**katA – Catalase in Helicobacter pylori**

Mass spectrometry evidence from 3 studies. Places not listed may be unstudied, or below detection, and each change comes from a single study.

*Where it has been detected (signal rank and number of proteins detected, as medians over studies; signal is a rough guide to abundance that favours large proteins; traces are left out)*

cultured cells: #11 of 1100 (3 studies, 2 to 390)

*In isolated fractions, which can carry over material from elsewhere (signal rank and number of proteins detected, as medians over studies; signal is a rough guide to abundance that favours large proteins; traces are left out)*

cultured cells, shaving supernatant: #2 of 800 (1 study)

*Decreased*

trypsin shaving vs no trypsin, 10 min, unfixed cells [shaving supernatant of live Helicobacter pylori strain J99 cells]: 1.6x (n=4)
trypsin shaving vs no trypsin, 20 min, unfixed cells [shaving supernatant of live Helicobacter pylori strain J99 cells]: 1.9x (n=4)
trypsin shaving vs no trypsin, 30 min, unfixed cells [shaving supernatant of live Helicobacter pylori strain J99 cells]: 2x (n=4)